# Solanum lycopersicum psaD, Photosystem I reaction center subunit II, chloroplastic [P12372]

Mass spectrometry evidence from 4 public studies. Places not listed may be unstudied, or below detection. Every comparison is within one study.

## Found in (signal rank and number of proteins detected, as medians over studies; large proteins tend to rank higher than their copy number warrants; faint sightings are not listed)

leaf [rank 4 of 2100 (1 study)]
stamen [rank 450 of 2100 (1 study)]

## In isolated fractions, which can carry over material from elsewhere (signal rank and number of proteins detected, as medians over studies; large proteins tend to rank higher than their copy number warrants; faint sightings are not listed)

xylem sap [rank 180 of 810 (1 study)]
phloem exudate [rank 420 of 1900 (1 study)]

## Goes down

xylem sap of hydroponically grown tomato plants | 300 µM MnCl2 vs 4.6 µM MnCl2 (8 days) | 1.9x (n=6)